Small metabolites in juvenile Dungeness crabs (Metacarcinus magister) reared at ambient pH and oxygen

Dungeness crab megalopae were collected from Puget Sound and reared in flow-through seawater at present-day pH (7.85) and fully oxygenated water (8.9 mg/L) for about a month, until just after they moulted to the second juvenile instar. Whole juveniles were then extracted and the polar fraction was profiled by gas chromatography–time-of-flight mass spectrometry. These animals are the ambient controls of a factorial experiment on ocean acidification and low oxygen.

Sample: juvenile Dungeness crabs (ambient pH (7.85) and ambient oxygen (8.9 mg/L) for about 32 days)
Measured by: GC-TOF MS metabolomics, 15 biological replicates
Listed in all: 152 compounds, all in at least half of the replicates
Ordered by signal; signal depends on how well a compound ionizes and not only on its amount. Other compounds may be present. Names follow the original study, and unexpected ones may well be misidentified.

rank	name
1	Glycine
2	Taurine
3	Alanine
4	Proline
5	Methionine
6	Tyrosine
7	Pyroglutamic acid
8	Leucine
9	Aspartic acid
10	Glutamic acid
11	Aminomalonic acid
12	Valine
13	Lysine
14	trans-4-Hydroxyproline
15	Isoleucine
16	Phenylalanine
17	Serine
18	Ethanolamine
19	Urea
20	Histidine
21	Picolinic acid
22	Stearic acid
23	Tryptophan
24	Methionine sulfoxide
25	Threonine
26	Cystathionine
27	Glutamine
28	Maltose
29	Citrulline
30	Asparagine
31	2-Aminobutyric acid
32	Phenylethylamine
33	Palmitic acid
34	Glucose
35	myo-Inositol
36	Inosine
37	Putrescine
38	Glycerol
39	Sarcosine
40	Nicotinic acid
41	Uric acid
42	Pyrophosphate
43	Hypoxanthine
44	Malic acid
45	Trehalose
46	4-Aminobutyric acid
47	beta-Alanine
48	AMP
49	Cysteine
50	2-Aminoadipic acid
51	Maltotriose
52	Cystine
53	2,5-Dihydroxypyrazine
54	Glycerol 3-phosphate
55	Pyrrole-2-carboxylic acid
56	Phosphate
57	3-Aminoglutaric acid
58	Guanine
59	Xanthine
60	Uridine
61	Uracil
62	2-Hydroxyglutaric acid
63	Ribose
64	Orotic acid
65	Lactic acid
66	Glyceric acid
67	Adenosine
68	Shikimic acid
69	Gly-Pro
70	2-Pyrrolidinone
71	Citric acid
72	Guanosine
73	Pipecolic acid
74	Maleic acid
75	Phosphoethanolamine
76	Piperidone
77	Pelargonic acid
78	3-Aminoisobutyric acid
79	4-Hydroxybutyric acid
80	O-Acetylserine
81	UDP-N-acetylglucosamine
82	Threonic acid
83	Arachidic acid
84	N-Carbamoylaspartic acid
85	Cholesterol
86	Adenine
87	Glucose 1-phosphate
88	5-Hydroxynorvaline
89	Fumaric acid
90	Benzoic acid
91	Oxamic acid
92	Glucose 6-phosphate
93	Nicotinamide
94	Pantothenic acid
95	Heptadecanoic acid
96	Mannose
97	Hexitol
98	5-Methoxytryptamine
99	Glycolic acid
100	Methyl galactoside
101	Glycyl-Tyrosine
102	Lauric acid
103	Isomaltose
104	3-Hydroxybutyric acid
105	Fructose 6-phosphate
106	Oleic acid
107	Xylitol
108	1,3-Propanediol
109	Spermidine
110	Isothreonic acid
111	3-Phosphoglyceric acid
112	Hexose 6-phosphate
113	N-Acetylaspartic acid
114	N6,N6,N6-Trimethyllysine
115	2,6-Diaminopimelic acid
116	Deoxyguanosine
117	Pyruvic acid
118	Thymine
119	Cysteinylglycine
120	Myristic acid
121	Glycerol 3-galactoside
122	Dihydroxyacetone
123	Hexuronic acid
124	Xanthurenic acid
125	Homocystine
126	Homoserine
127	2,3-Dihydroxybutanoic acid
128	Cellobiose
129	Enolpyruvic acid
130	Saccharopine
131	Dodecanol
132	Lactose
133	1,2,4-Benzenetriol
134	Isoxanthopterin
135	Lactitol
136	N-Acetylgalactosamine
137	2-Oxoglutaric acid
138	Sulfuric acid
139	1-Kestose
140	Palatinitol
141	Galactinol
142	Inositol 4-phosphate
143	Gluconic acid
144	Raffinose
145	Trehalose 6-phosphate
146	Fructose
147	5'-Methylthioadenosine
148	Melezitose
149	Glutaric acid
150	Maltotriitol
151	Xanthosine
152	Sucrose

Free amino acids dominate, led by glycine, taurine, alanine and proline. This fits the large pool of free amino acids that marine crustaceans keep in their tissues as osmolytes. Because whole animals were extracted, the profile mixes muscle, gut, gills and hepatopancreas.